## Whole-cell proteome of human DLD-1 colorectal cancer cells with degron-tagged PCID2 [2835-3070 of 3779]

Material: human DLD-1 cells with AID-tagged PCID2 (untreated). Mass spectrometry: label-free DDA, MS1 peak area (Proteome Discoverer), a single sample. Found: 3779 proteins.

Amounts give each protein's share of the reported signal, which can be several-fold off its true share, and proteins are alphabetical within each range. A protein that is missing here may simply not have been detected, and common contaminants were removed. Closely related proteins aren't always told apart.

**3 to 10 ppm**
Protein AATF (AATF) [Q9NY61]; Multidrug resistance-associated protein 1 (ABCC1) [P33527]; Long-chain-fatty-acid--CoA ligase 1 (ACSL1) [P33121]; ATPase family gene 2 protein homolog A (AFG2A) [Q8NB90]; Arf-GAP domain and FG repeat-containing protein 1 (AGFG1) [P52594]; Type-1 angiotensin II receptor-associated protein (AGTRAP) [Q6RW13]; Aryl hydrocarbon receptor (AHR) [P35869]; Adenylate kinase isoenzyme 6 (AK6) [Q9Y3D8]; A-kinase anchor protein 8 (AKAP8) [O43823]; N-acetylglucosamine-6-phosphate deacetylase (AMDHD2) [Q9Y303]; Ankyrin repeat domain-containing protein 17 (ANKRD17) [O75179].
Annexin A9 (ANXA9) [O76027]; AP-3 complex subunit sigma-1 (AP3S1) [Q92572]; Amyloid beta precursor like protein 2 (APLP2) [Q06481]; Rho guanine nucleotide exchange factor 2 (ARHGEF2) [Q92974]; Argininosuccinate lyase (ASL) [P04424]; Renin receptor (ATP6AP2) [O75787]; ATP synthase mitochondrial F1 complex assembly factor 1 (ATPAF1) [Q5TC12]; Bcl2-associated agonist of cell death (BAD) [Q92934]; BAG family molecular chaperone regulator 5 (BAG5) [Q9UL15]; Tyrosine-protein kinase BAZ1B (BAZ1B) [Q9UIG0]; 2-oxoisovalerate dehydrogenase subunit beta, mitochondrial (BCKDHB) [P21953].
Bcl-2-like protein 13 (BCL2L13) [Q9BXK5]; Dual E2 ubiquitin-conjugating enzyme/E3 ubiquitin-protein ligase BIRC6 (BIRC6) [Q9NR09]; Bromodomain-containing protein 2 (BRD2) [P25440]; Splicing factor C9orf78 (C9orf78) [Q9NZ63]; Caspase-8 (CASP8) [Q14790]; Coiled-coil domain-containing protein 43 (CCDC43) [Q96MW1]; G2/mitotic-specific cyclin-B1 (CCNB1) [P14635]; Cyclin-T1 (CCNT1) [O60563]; Cell division cycle protein 23 homolog (CDC23) [Q9UJX2]; Cell division cycle protein 27 homolog (CDC27) [P30260]; Pre-mRNA-processing factor 17 (CDC40) [O60508].
Cell division cycle-associated protein 3 (CDCA3) [Q99618]; Cyclin-dependent kinase 4 (CDK4) [P11802]; Cell surface hyaluronidase CEMIP2 (CEMIP2) [Q9UHN6]; Ceramide transfer protein (CERT1) [Q9Y5P4]; Charged multivesicular body protein 2b (CHMP2B) [Q9UQN3]; Charged multivesicular body protein 7 (CHMP7) [Q8WUX9]; CLIP-associating protein 1 (CLASP1) [Q7Z460]; Mitochondrial disaggregase (CLPB) [Q9H078]; CCR4-NOT transcription complex subunit 10 (CNOT10) [Q9H9A5]; Cytochrome c oxidase assembly factor 6 homolog (COA6) [Q5JTJ3]; Conserved oligomeric Golgi complex subunit 3 (COG3) [Q96JB2].
Carnitine O-palmitoyltransferase 1, liver isoform (CPT1A) [P50416]; Transcriptional repressor CTCF (CTCF) [P49711]; RNA polymerase II subunit A C-terminal domain phosphatase (CTDP1) [Q9Y5B0]; Beta-catenin-interacting protein 1 (CTNNBIP1) [Q9NSA3]; RNA polymerase-associated protein CTR9 homolog (CTR9) [Q6PD62]; Protein CUSTOS (CUSTOS) [Q96C57]; Protein DDI1 homolog 2 (DDI2) [Q5TDH0]; Probable ATP-dependent RNA helicase DDX10 (DDX10) [Q13206]; ATP-dependent RNA helicase DDX24 (DDX24) [Q9GZR7]; Deoxyhypusine synthase (DHPS) [P49366]; DnaJ homolog subfamily B member 12 (DNAJB12) [Q9NXW2].
Dipeptidyl peptidase 9 (DPP9) [Q86TI2]; Protein Dr1 (DR1) [Q01658]; tRNA-dihydrouridine(47) synthase [NAD(P)(+)]-like (DUS3L) [Q96G46]; Endothelin-converting enzyme 1 (ECE1) [P42892]; Eukaryotic translation initiation factor 2D (EIF2D) [P41214]; Band 4.1-like protein 1 (EPB41L1) [Q9H4G0]; Ephrin type-A receptor 2 (EPHA2) [P29317]; Exosome complex component RRP43 (EXOSC8) [Q96B26]; FAST kinase domain-containing protein 5, mitochondrial (FASTKD5) [Q7L8L6]; rRNA-processing protein FCF1 homolog (FCF1) [Q9Y324]; FHF complex subunit HOOK interacting protein 2A (FHIP2A) [Q5W0V3].
FAD synthase (FLAD1) [Q8NFF5]; Formin-binding protein 1-like (FNBP1L) [Q5T0N5]; Cyclin-G-associated kinase (GAK) [O14976]; Galactokinase (GALK1) [P51570]; DNA replication complex GINS protein PSF2 (GINS2) [Q9Y248]; Guanine nucleotide-binding protein G(I)/G(S)/G(O) subunit gamma-10 (GNG10) [P50151]; Glucosamine-6-phosphate deaminase 1 (GNPDA1) [P46926]; Golgin subfamily A member 4 (GOLGA4) [Q13439]; Glutathione peroxidase 1 (GPX1) [P07203]; Grainyhead-like protein 2 homolog (GRHL2) [Q6ISB3]; Glycogen synthase kinase-3 beta (GSK3B) [P49841].
General transcription factor IIE subunit 1 (GTF2E1) [P29083]; General transcription factor IIH subunit 1 (GTF2H1) [P32780]; General transcription factor 3C polypeptide 2 (GTF3C2) [Q8WUA4]; Glucoside xylosyltransferase 1 (GXYLT1) [Q4G148]; Haloacid dehalogenase-like hydrolase domain-containing protein 2 (HDHD2) [Q9H0R4]; High mobility group protein HMGI-C (HMGA2) [P52926]; Protein Hook homolog 2 (HOOK2) [Q96ED9]; HCLS1-binding protein 3 (HS1BP3) [Q53T59]; Huntingtin (HTT) [P42858]; Isoamyl acetate-hydrolyzing esterase 1 homolog (IAH1) [Q2TAA2]; Interferon-induced protein with tetratricopeptide repeats 5 (IFIT5) [Q13325].
Inhibitor of nuclear factor kappa-B kinase-interacting protein (IKBIP) [Q70UQ0]; Inositol polyphosphate 1-phosphatase (INPP1) [P49441]; Integrator complex subunit 1 (INTS1) [Q8N201]; Integrator complex subunit 14 (INTS14) [Q96SY0]; E3 ubiquitin-protein ligase KCMF1 (KCMF1) [Q9P0J7]; 3-ketodihydrosphingosine reductase (KDSR) [Q06136]; Kinesin-like protein KIF2A (KIF2A) [O00139]; Protein KTI12 homolog (KTI12) [Q96EK9]; La-related protein 4 (LARP4) [Q71RC2]; Leucine-rich repeat-containing protein 58 (LRRC58) [Q96CX6]; Lysosomal alpha-mannosidase (MAN2B1) [O00754].
Dual specificity mitogen-activated protein kinase kinase 4 (MAP2K4) [P45985]; Ensconsin (MAP7) [Q14244]; Mediator of RNA polymerase II transcription subunit 17 (MED17) [Q9NVC6]; Methyltransferase-like 26 (METTL26) [Q96S19]; Lactadherin (MFGE8) [Q08431]; Major facilitator superfamily domain-containing protein 10 (MFSD10) [Q14728]; DNA mismatch repair protein Mlh1 (MLH1) [P40692]; MOB-like protein phocein (MOB4) [Q9Y3A3]; DNA-3-methyladenine glycosylase (MPG) [P29372]; Large ribosomal subunit protein uL22m (MRPL22) [Q9NWU5]; Large ribosomal subunit protein uL24m (MRPL24) [Q96A35].
Large ribosomal subunit protein mL48 (MRPL48) [Q96GC5]; Large ribosomal subunit protein mL51 (MRPL51) [Q4U2R6]; Large ribosomal subunit protein mL55 (MRPL55) [Q7Z7F7]; Small ribosomal subunit protein uS10m (MRPS10) [P82664]; Small ribosomal subunit protein uS3m (MRPS24) [Q96EL2]; Small ribosomal subunit protein mS25 (MRPS25) [P82663]; Protein misato homolog 1 (MSTO1) [Q9BUK6]; Cytochrome c oxidase subunit 1 (MT-CO1) [P00395]; Translation initiation factor IF-2, mitochondrial (MTIF2) [P46199]; Multivesicular body subunit 12A (MVB12A) [Q96EY5]; Diphosphomevalonate decarboxylase (MVD) [P53602].
Nucleus accumbens-associated protein 1 (NACC1) [Q96RE7]; Alpha-N-acetylgalactosaminidase (NAGA) [P17050]; Condensin-2 complex subunit H2 (NCAPH2) [Q6IBW4]; Nuclear cap-binding protein subunit 3 (NCBP3) [Q53F19]; NADH dehydrogenase [ubiquinone] 1 beta subcomplex subunit 4 (NDUFB4) [O95168]; Negative elongation factor C/D (NELFCD) [Q8IXH7]; Nischarin (NISCH) [Q9Y2I1]; BOS complex subunit NOMO1 (NOMO1) [Q15155]; Nitric oxide synthase-interacting protein (NOSIP) [Q9Y314]; Non-structural maintenance of chromosomes element 1 homolog (NSMCE1) [Q8WV22]; Non-structural maintenance of chromosomes element 3 homolog (NSMCE3) [Q96MG7].
Nucleotide triphosphate diphosphatase NUDT15 (NUDT15) [Q9NV35]; U8 snoRNA-decapping enzyme (NUDT16) [Q96DE0]; Nuclear pore complex protein Nup85 (NUP85) [Q9BW27]; 3-oxoacyl-[acyl-carrier-protein] synthase, mitochondrial (OXSM) [Q9NWU1]; Prolyl 3-hydroxylase 1 (P3H1) [Q32P28]; Transmembrane prolyl 4-hydroxylase (P4HTM) [Q9NXG6]; Poly(A)-specific ribonuclease PARN (PARN) [O95453]; Protein mono-ADP-ribosyltransferase PARP14 (PARP14) [Q460N5]; Protein mono-ADP-ribosyltransferase PARP4 (PARP4) [Q9UKK3]; Ethanolamine-phosphate cytidylyltransferase (PCYT2) [Q99447]; Programmed cell death protein 2-like (PDCD2L) [Q9BRP1].
Phosducin-like protein 3 (PDCL3) [Q9H2J4]; Peptide deformylase, mitochondrial (PDF) [Q9HBH1]; Peroxisomal membrane protein 11B (PEX11B) [O96011]; 14 kDa phosphohistidine phosphatase (PHPT1) [Q9NRX4]; GPI-anchor transamidase component PIGS (PIGS) [Q96S52]; PIN2/TERF1-interacting telomerase inhibitor 1 (PINX1) [Q96BK5]; 5'-3' exonuclease PLD3 (PLD3) [Q8IV08]; DNA polymerase beta (POLB) [P06746]; Liprin-alpha-1 (PPFIA1) [Q13136]; E3 ubiquitin-protein ligase PPP1R11 (PPP1R11) [O60927]; Serine/threonine-protein phosphatase 2A 56 kDa regulatory subunit delta isoform (PPP2R5D) [Q14738].
Prolyl endopeptidase-like (PREPL) [Q4J6C6]; DNA primase large subunit (PRIM2) [P49643]; Peroxiredoxin-like 2A (PRXL2A) [Q9BRX8]; Proteasome assembly chaperone 4 (PSMG4) [Q5JS54]; N-acetyltaurine hydrolase (PTER) [Q96BW5]; Peptidyl-tRNA hydrolase (PTRH1) [Q86Y79]; Pseudouridylate synthase 1 homolog (PUS1) [Q9Y606]; Glycogen phosphorylase, liver form (PYGL) [P06737]; Queuosine 5'-phosphate N-glycosylase/hydrolase (QNG1) [Q5T6V5]; Prenylated Rab acceptor protein 1 (RABAC1) [Q9UI14]; Rab GTPase-binding effector protein 2 (RABEP2) [Q9H5N1].
Rab GTPase-activating protein 1 (RABGAP1) [Q9Y3P9]; Geranylgeranyl transferase type-2 subunit alpha (RABGGTA) [Q92696]; Rac GTPase-activating protein 1 (RACGAP1) [Q9H0H5]; Ras-related protein Rap-2b (RAP2B) [P61225]; Retinol dehydrogenase 10 (RDH10) [Q8IZV5]; RNA exonuclease 4 (REXO4) [Q9GZR2]; Rho-related BTB domain-containing protein 3 (RHOBTB3) [O94955]; RING-box protein 2 (RNF7) [Q9UBF6]; mRNA cap guanine-N(7) methyltransferase (RNMT) [O43148]; Reactive oxygen species modulator 1 (ROMO1) [P60602]; Ribonuclease P protein subunit p25-like protein (RPP25L) [Q8N5L8].
Ribonuclease P protein subunit p40 (RPP40) [O75818]; Ras-related protein R-Ras (RRAS) [P10301]; Probable ribosome biogenesis protein RLP24 (RSL24D1) [Q9UHA3]; Protein S100-A9 (S100A9) [P06702]; Lathosterol oxidase (SC5D) [O75845]; Secretory carrier-associated membrane protein 1 (SCAMP1) [O15126]; Protein Shroom3 (SHROOM3) [Q8TF72]; NAD-dependent protein deacylase sirtuin-6 (SIRT6) [Q8N6T7]; Electrogenic aspartate/glutamate antiporter SLC25A12, mitochondrial (SLC25A12) [O75746]; Solute carrier family 35 member F6 (SLC35F6) [Q8N357]; STE20-like serine/threonine-protein kinase (SLK) [Q9H2G2].
Spectrin beta chain, non-erythrocytic 2 (SPTBN2) [O15020]; S1 RNA-binding domain-containing protein 1 (SRBD1) [Q8N5C6]; SRSF protein kinase 2 (SRPK2) [P78362]; Signal transducer and activator of transcription 2 (STAT2) [P52630]; Syntaxin-5 (STX5) [Q13190]; SUN domain-containing protein 1 (SUN1) [O94901]; ATP-dependent RNA helicase SUPV3L1, mitochondrial (SUPV3L1) [Q8IYB8]; E3 ubiquitin-protein ligase synoviolin (SYVN1) [Q86TM6]; Tax1-binding protein 1 (TAX1BP1) [Q86VP1]; TBC1 domain family member 2A (TBC1D2) [Q9BYX2]; TBC1 domain family member 9B (TBC1D9B) [Q66K14].
Telomere length regulation protein TEL2 homolog (TELO2) [Q9Y4R8]; Dimethyladenosine transferase 2, mitochondrial (TFB2M) [Q9H5Q4]; THO complex subunit 7 (THOC7) [Q6I9Y2]; Mitochondrial import inner membrane translocase subunit Tim10 B (TIMM10B) [Q9Y5J6]; TIMELESS-interacting protein (TIPIN) [Q9BVW5]; Transmembrane protein 106B (TMEM106B) [Q9NUM4]; Cell cycle control protein 50A (TMEM30A) [Q9NV96]; TATA element modulatory factor (TMF1) [P82094]; Transmembrane and ubiquitin-like domain-containing protein 1 (TMUB1) [Q9BVT8]; Thioredoxin-related transmembrane protein 4 (TMX4) [Q9H1E5]; Tumor necrosis factor receptor superfamily member 10B (TNFRSF10B) [O14763].
TOM1-like protein 1 (TOM1L1) [O75674]; Tonsoku-like protein (TONSL) [Q96HA7]; TOX high mobility group box family member 4 (TOX4) [O94842]; EKC/KEOPS complex subunit TPRKB (TPRKB) [Q9Y3C4]; Cdc42-interacting protein 4 (TRIP10) [Q15642]; TSC22 domain family protein 1 (TSC22D1) [Q15714]; Uveal autoantigen with coiled-coil domains and ankyrin repeats (UACA) [Q9BZF9]; Ubiquitin-ribosomal protein eL40 fusion protein (UBA52) [P62987]; Ubiquitin-protein ligase E3A (UBE3A) [Q05086]; Ubiquitin domain-containing protein UBFD1 (UBFD1) [O14562]; Ubiquitin-fold modifier 1 (UFM1) [P61960].
Nucleolar pre-ribosomal-associated protein 1 (URB1) [O60287]; Ubiquitin carboxyl-terminal hydrolase 19 (USP19) [O94966]; Ubiquitin carboxyl-terminal hydrolase 8 (USP8) [P40818]; Villin-like protein (VILL) [O15195]; Vacuolar protein sorting-associated protein 18 homolog (VPS18) [Q9P253]; Vacuolar protein sorting-associated protein 51 homolog (VPS51) [Q9UID3]; Wings apart-like protein homolog (WAPL) [Q7Z5K2]; pre-mRNA 3' end processing protein WDR33 (WDR33) [Q9C0J8]; tRNA (34-2'-O)-methyltransferase regulator WDR6 (WDR6) [Q9NNW5]; Telomerase Cajal body protein 1 (WRAP53) [Q9BUR4]; Splicing factor YJU2 (YJU2) [Q9BW85].
Zinc finger CCCH domain-containing protein 18 (ZC3H18) [Q86VM9]; Zinc finger CCHC domain-containing protein 8 (ZCCHC8) [Q6NZY4]; Palmitoyltransferase ZDHHC5 (ZDHHC5) [Q9C0B5]; MYND-type zinc finger-containing chromatin reader ZMYND8 (ZMYND8) [Q9ULU4]; Zinc finger protein 185 (ZNF185) [O15231].